Uncharacterized protein (CD276) in Gallus gallus [A0A1L1RR39]

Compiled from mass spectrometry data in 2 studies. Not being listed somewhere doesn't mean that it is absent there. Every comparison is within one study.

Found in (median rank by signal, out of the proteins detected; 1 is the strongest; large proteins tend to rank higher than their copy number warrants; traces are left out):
• chondrogenic micromass culture; #3300 of 5900 (1 study)

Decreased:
• day 6 vs day 1 of chondrogenic culture [chondrogenic micromass cultures from chicken embryonic limb bud chondroprogenitor cells]: 1.8-fold (n=3)

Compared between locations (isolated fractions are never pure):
• migrasomes (collagen) vs cell body [Gallus gallus embryo cells]: 5-fold higher (n=3)
• migrasomes (trypsin) vs cell body [Gallus gallus embryo cells]: 3.9-fold higher (n=2)